**PIGP, Phosphatidylinositol N-acetylglucosaminyltransferase subunit P, Homo sapiens [P57054]**

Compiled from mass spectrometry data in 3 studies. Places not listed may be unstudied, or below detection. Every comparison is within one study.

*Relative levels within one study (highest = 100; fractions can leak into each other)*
- Kasumi-10 cells 100, CCRF-SB cells 92, PEER cells 91, COG-LL-356h cells 88, down to SEM cells 20
- fractions of HEK293T cells: REEP5-positive ER membrane vesicles 100, microsomes 8, whole 4

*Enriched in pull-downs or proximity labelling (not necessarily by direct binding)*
- PLD3-FLAG pull-down vs untagged PLD3 control [anti-FLAG pull-downs from human HEK293T cells co-expressing PLD3 and FICD]: quantified only in PLD3-FLAG bait (n=3)